Title: Saccharomyces cerevisiae MRK1 – Serine/threonine-protein kinase MRK1

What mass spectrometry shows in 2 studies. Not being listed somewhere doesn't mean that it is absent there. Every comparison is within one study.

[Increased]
- diploid SK1 budding yeast cells | 10 h vs 0 h in sporulation medium | 1.8-fold (n=3)

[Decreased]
- diploid SK1 budding yeast cells | ndt80 deletion vs wild type, both at 10 h in sporulation medium | 2.3-fold (n=3)

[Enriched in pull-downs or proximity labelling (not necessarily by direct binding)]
- anti-GFP pull-downs from Saccharomyces cerevisiae cells expressing GFP, induced with galactose for 5 h | GFP-Mrp17 pull-down vs GFP alone | quantified only in GFP-Mrp17 (n=4)